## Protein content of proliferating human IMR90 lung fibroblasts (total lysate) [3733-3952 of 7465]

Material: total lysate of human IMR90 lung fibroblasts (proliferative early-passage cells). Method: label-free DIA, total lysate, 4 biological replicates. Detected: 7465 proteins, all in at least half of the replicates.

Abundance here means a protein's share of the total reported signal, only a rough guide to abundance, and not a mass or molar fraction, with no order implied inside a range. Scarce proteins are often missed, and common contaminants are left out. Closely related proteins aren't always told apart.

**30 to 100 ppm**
gene	protein
ABCB10	ATP-binding cassette sub-family B member 10, mitochondrial
ABCB8	Mitochondrial potassium channel ATP-binding subunit
ABCC4	ATP-binding cassette sub-family C member 4
ACIN1	Apoptotic chromatin condensation inducer in the nucleus
AKT1	RAC-alpha serine/threonine-protein kinase
ALDH16A1	Aldehyde dehydrogenase family 16 member A1
ANAPC2	Anaphase-promoting complex subunit 2
AP5S1	AP-5 complex subunit sigma-1
APOO	MICOS complex subunit MIC26
APPL1	DCC-interacting protein 13-alpha
ARHGAP17	Rho GTPase-activating protein 17
ASB6	Ankyrin repeat and SOCS box protein 6
ASCC1	Activating signal cointegrator 1 complex subunit 1
ATAD1	Outer mitochondrial transmembrane helix translocase
ATP11C	Phospholipid-transporting ATPase IG
ATXN2	Ataxin 2
ATXN3	Ataxin-3
BCAS2	Pre-mRNA-splicing factor SPF27
BCL2L13	Bcl-2-like protein 13
BPHL	Serine hydrolase BPHL
BRAT1	Integrator complex assembly factor BRAT1
BRCC3	Lys-63-specific deubiquitinase BRCC36
BRPF3	Bromodomain and PHD finger-containing protein 3
C1orf198	Uncharacterized protein C1orf198
C6orf47	Uncharacterized protein C6orf47
CASK	Peripheral plasma membrane protein CASK
CCDC43	Coiled-coil domain-containing protein 43
CCNL1	Cyclin-L1
CCT6B	T-complex protein 1 subunit zeta-2
CDC20	Cell division cycle protein 20 homolog
CDH11	Cadherin-11
CDH6	Cadherin-6
CDK5	Cyclin-dependent kinase 5
CEMIP	Cell migration-inducing and hyaluronan-binding protein
CENPK	Centromere protein K
CEP170	Centrosomal protein of 170 kDa
CHPF2	Chondroitin sulfate glucuronyltransferase
CMTR1	Cap-specific mRNA (nucleoside-2'-O-)-methyltransferase 1
COL5A2	Collagen alpha-2(V) chain
COMMD3	COMM domain-containing protein 3
CSNK2A1	Casein kinase II subunit alpha
CYP2U1	Cytochrome P450 2U1
DAG1	Dystroglycan 1
DCAKD	Dephospho-CoA kinase domain-containing protein
DCN	Decorin
DDX24	ATP-dependent RNA helicase DDX24
DENND1A	DENN domain-containing protein 1A
DESI2	Deubiquitinase DESI2
DLGAP4	Disks large-associated protein 4
DLGAP5	Disks large-associated protein 5
DNLZ	DNL-type zinc finger protein
DNM1	Dynamin-1
DYRK1A	Dual specificity tyrosine-phosphorylation-regulated kinase 1A
EDEM2	ER degradation-enhancing alpha-mannosidase-like protein 2
EFR3A	Protein EFR3 homolog A
EIF4E2	Eukaryotic translation initiation factor 4E type 2
EMC10	ER membrane protein complex subunit 10
EML3	Echinoderm microtubule-associated protein-like 3
ERAP2	Endoplasmic reticulum aminopeptidase 2
EXOC6	Exocyst complex component 6
F13A1	Coagulation factor XIII A chain
FBLN5	Fibulin-5
FBXL19	F-box/LRR-repeat protein 19
FBXL3	F-box/LRR-repeat protein 3
FHOD1	FH1/FH2 domain-containing protein 1
FKBP14	Peptidyl-prolyl cis-trans isomerase FKBP14
FN3KRP	Ketosamine-3-kinase
FOCAD	Focadhesin
GATAD2A	Transcriptional repressor p66-alpha
GCA	Grancalcin
GIT1	ARF GTPase-activating protein GIT1
GLYR1	Cytokine-like nuclear factor N-PAC
GM2A	Ganglioside GM2 activator
GMEB2	Glucocorticoid modulatory element-binding protein 2
GNG2	Guanine nucleotide-binding protein subunit gamma
GNL2	Nucleolar GTP-binding protein 2
GOLGA5	Golgin subfamily A member 5
GOLGB1	Golgin subfamily B member 1
GOLPH3L	Golgi phosphoprotein 3-like
GRK6	G protein-coupled receptor kinase 6
GRPEL2	GrpE protein homolog 2, mitochondrial
HDAC1	Histone deacetylase 1
HDHD5	Haloacid dehalogenase-like hydrolase domain-containing 5
HEMK2	Methyltransferase HEMK2
HK2	Hexokinase-2
HSF1	Heat shock factor protein 1
HVCN1	Voltage-gated hydrogen channel 1
IK	Protein Red
IKBKE	Inhibitor of nuclear factor kappa-B kinase subunit epsilon
INTS11	Integrator complex subunit 11
IREB2	Iron-responsive element-binding protein 2
ITCH	E3 ubiquitin-protein ligase Itchy homolog
KIF2C	Kinesin-like protein KIF2C
KIRREL1	Kin of IRRE-like protein 1
KLHDC4	Kelch domain-containing protein 4
KLHL11	Kelch-like protein 11
LPCAT2	Lysophosphatidylcholine acyltransferase 2
LRRC20	Leucine-rich repeat-containing protein 20
MAP1A	Microtubule associated protein 1A
MAP4K5	Mitogen-activated protein kinase kinase kinase kinase 5
MAU2	MAU2 chromatid cohesion factor homolog
MED23	Mediator of RNA polymerase II transcription subunit 23
METTL13	eEF1A lysine and N-terminal methyltransferase
MFN2	Mitofusin-2
MFSD5	Molybdate-anion transporter
MID1	E3 ubiquitin-protein ligase Midline-1
MROH1	Maestro heat-like repeat-containing protein family member 1
MRPL10	Large ribosomal subunit protein uL10m
MRPS31	Small ribosomal subunit protein mS31
MTA1	Metastasis-associated protein MTA1
MYO9B	Unconventional myosin-IXb
NAA25	N-alpha-acetyltransferase 25, NatB auxiliary subunit
NANP	N-acylneuraminate-9-phosphatase
NCCRP1	F-box only protein 50
NCKIPSD	NCK-interacting protein with SH3 domain
NDUFB6	NADH dehydrogenase [ubiquinone] 1 beta subcomplex subunit 6
NDUFV3	NADH dehydrogenase [ubiquinone] flavoprotein 3, mitochondrial
NECAP1	Adaptin ear-binding coat-associated protein 1
NELFA	Negative elongation factor A
NFKB1	Nuclear factor NF-kappa-B p105 subunit
NIFK	MKI67 FHA domain-interacting nucleolar phosphoprotein
NME6	Nucleoside diphosphate kinase 6
NOP9	Nucleolar protein 9
NOTCH1	Neurogenic locus notch homolog protein 1
NPC1	NPC intracellular cholesterol transporter 1
NTS	Neurotensin/neuromedin N
NUDT18	8-oxo-dGDP phosphatase NUDT18
NUF2	Kinetochore protein Nuf2
NUP153	Nuclear pore complex protein Nup153
NUP214	Nuclear pore complex protein Nup214
NUP88	Nuclear pore complex protein Nup88
ORC2	Origin recognition complex subunit 2
PARP4	Protein mono-ADP-ribosyltransferase PARP4
PDE4DIP	Myomegalin
PDIA5	Protein disulfide-isomerase A5
PGAP6	Post-GPI attachment to proteins factor 6
PHF10	PHD finger protein 10
PHPT1	14 kDa phosphohistidine phosphatase
PIH1D1	PIH1 domain-containing protein 1
PIP4K2A	Phosphatidylinositol 5-phosphate 4-kinase type-2 alpha
PIP4P1	Type 1 phosphatidylinositol 4,5-bisphosphate 4-phosphatase
PIR	Pirin
PLD2	Phospholipase D2
POLD3	DNA polymerase delta subunit 3
PPP2R1B	Serine/threonine-protein phosphatase 2A 65 kDa regulatory subunit A beta isoform
PPP3CB	Serine/threonine-protein phosphatase 2B catalytic subunit beta isoform
PREPL	Prolyl endopeptidase-like
PRKG1	cGMP-dependent protein kinase 1
PRMT3	Protein arginine N-methyltransferase 3
PRPSAP1	Phosphoribosyl pyrophosphate synthase-associated protein 1
PRXL2B	Prostamide/prostaglandin F synthase
PSEN1	Presenilin-1
PSMB9	Proteasome subunit beta type-9
PSTPIP2	Proline-serine-threonine phosphatase-interacting protein 2
PTPN9	Tyrosine-protein phosphatase non-receptor type 9
PTRH1	Peptidyl-tRNA hydrolase
PUDP	Pseudouridine-5'-phosphatase
PUS1	Pseudouridylate synthase 1 homolog
QRSL1	Glutamyl-tRNA(Gln) amidotransferase subunit A, mitochondrial
RAB27A	Ras-related protein Rab-27A
RAB3A	Ras-related protein Rab-3A
RAB4B	Ras-related protein Rab-4B
RABEPK	Rab9 effector protein with kelch motifs
RAP2A	Ras-related protein Rap-2a
RHBDD2	Rhomboid domain-containing protein 2
RHOBTB3	Rho-related BTB domain-containing protein 3
RIOX1	Ribosomal oxygenase 1
RPP14	Ribonuclease P protein subunit p14
RUFY1	RUN and FYVE domain-containing protein 1
SEMA3A	Semaphorin-3A
SGPP1	Sphingosine-1-phosphate phosphatase 1
SHC1	SHC-transforming protein 1
SLC1A4	Neutral amino acid transporter A
SLC25A17	Peroxisomal membrane protein PMP34
SLC27A1	Long-chain fatty acid transport protein 1
SLC35A4	SLC35A4 upstream open reading frame protein
SLC4A1AP	Kanadaptin
SMAD4	Mothers against decapentaplegic homolog 4
SMARCD1	SWI/SNF-related matrix-associated actin-dependent regulator of chromatin subfamily D member 1
SNX33	Sorting nexin-33
SPAG9	C-Jun-amino-terminal kinase-interacting protein 4
SPIN1	Spindlin-1
SPPL2B	Signal peptide peptidase-like 2B
SUZ12	Polycomb protein SUZ12
SZRD1	SUZ RNA-binding domain-containing
TAF9	Transcription initiation factor TFIID subunit 9
TBC1D2	TBC1 domain family member 2A
TBC1D22A	TBC1 domain family member 22A
TEAD3	Transcriptional enhancer factor TEF-5
TELO2	Telomere length regulation protein TEL2 homolog
TEX10	Testis-expressed protein 10
TGFBR1	TGF-beta receptor type-1
THEM6	Protein THEM6
THG1L	Probable tRNA(His) guanylyltransferase
TIMM29	Mitochondrial import inner membrane translocase subunit Tim29
TMED1	Transmembrane emp24 domain-containing protein 1
TMEM258	Dolichyl-diphosphooligosaccharide--protein glycosyltransferase subunit TMEM258
TMEM259	Membralin
TMUB2	Transmembrane and ubiquitin-like domain-containing protein 2
TRADD	Tumor necrosis factor receptor type 1-associated DEATH domain protein
TRIM11	E3 ubiquitin-protein ligase TRIM11
TRIP4	Activating signal cointegrator 1
TRPV2	Transient receptor potential cation channel subfamily V member 2
TSPAN10	Tetraspanin-10
TTPAL	Alpha-tocopherol transfer protein-like
UBE2Z	Ubiquitin-conjugating enzyme E2 Z
UBTD1	Ubiquitin domain-containing protein 1
UNC93B1	Protein unc-93 homolog B1
USP47	Ubiquitin carboxyl-terminal hydrolase 47
UTP15	U3 small nucleolar RNA-associated protein 15 homolog
VAV2	Guanine nucleotide exchange factor VAV2
WDR33	pre-mRNA 3' end processing protein WDR33
WDR48	WD repeat-containing protein 48
XRCC4	DNA repair protein XRCC4
XRN1	5'-3' exoribonuclease 1
YTHDF3	YTH domain-containing family protein 3
ZBTB8OS	Protein archease
ZFPL1	Zinc finger protein-like 1
ZNF275	Zinc finger protein 275
ZNF346	Zinc finger protein 346